# Sox18 – Transcription factor SOX-18 in Mus musculus

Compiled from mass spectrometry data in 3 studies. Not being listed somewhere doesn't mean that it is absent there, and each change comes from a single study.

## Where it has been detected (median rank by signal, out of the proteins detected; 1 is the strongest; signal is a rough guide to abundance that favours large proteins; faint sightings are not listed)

J774A.1 cells (Mus musculus with Mycobacterium smegmatis): rank 130 of 430 (1 study)
J774A.1 cells: rank 160 of 430 (1 study)
glomerulus: rank 2000 of 6300 (1 study)

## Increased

day 3 vs day 0 of reprogramming, CYLD-deficient [mouse embryonic fibroblasts and early iPSC colonies during reprogramming with Yamanaka factors]: 1.8-fold (n=3)